== CEP3 (KDEL-tailed cysteine endopeptidase CEP3) in Arabidopsis thaliana [Q9STL5] ==

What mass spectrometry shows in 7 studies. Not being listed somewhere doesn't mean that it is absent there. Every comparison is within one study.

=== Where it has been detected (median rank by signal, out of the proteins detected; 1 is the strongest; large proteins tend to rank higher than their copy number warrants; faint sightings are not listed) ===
• leaf epidermis | #2300 of 3700 (1 study)
• seedling | #3800 of 6800 (1 study)
• whole plant | #6500 of 10000 (1 study)

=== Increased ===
• 8 h white light vs 0 h (etiolated) — whole seedlings of Arabidopsis thaliana Col-0 grown 3 days in the dark — 2.5x (n=3)
• 12 h white light vs 0 h (etiolated) — whole seedlings of Arabidopsis thaliana Col-0 grown 3 days in the dark — 3.1x (n=3)
• 24 h white light vs 0 h (etiolated) — whole seedlings of Arabidopsis thaliana Col-0 grown 3 days in the dark — 3.2x (n=3)
• 72 h white light vs 0 h (etiolated) — whole seedlings of Arabidopsis thaliana Col-0 grown 3 days in the dark — 3.2x (n=3)
• 96 h white light vs 0 h (etiolated) — whole seedlings of Arabidopsis thaliana Col-0 grown 3 days in the dark — 2.3x (n=3)
• lon1-1 mutant vs wild type Col-0 — 8-day-old dark-grown seedlings of Arabidopsis thaliana — 2.1x (n=3)
• nitrogen starvation vs control with nitrogen — Arabidopsis thaliana Col-0 plants — 12x (n=4)

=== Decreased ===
• carbon starvation vs control with carbon — Arabidopsis thaliana Col-0 plants — 1.8x (n=4)
• carbon starvation vs control with carbon, in atg7 knockout — Arabidopsis thaliana plants — 1.9x (n=4)

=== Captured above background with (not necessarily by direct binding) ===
• TurboID-ROP6 pull-down vs TurboID-YFP alone, both mock-treated — streptavidin pull-downs from 7-day-old Arabidopsis thaliana seedlings expressing TurboID-Venus-ROP6 vs streptavidin pull-downs from 7-day-old Arabidopsis thaliana seedlings expressing TurboID-YFP — quantified only in ROP6 mock (n=3)
• TurboID-ROP6 pull-down vs TurboID-YFP alone, both IAA-treated — streptavidin pull-downs from 7-day-old Arabidopsis thaliana seedlings expressing TurboID-Venus-ROP6 vs streptavidin pull-downs from 7-day-old Arabidopsis thaliana seedlings expressing TurboID-YFP — 3.3x (n=3)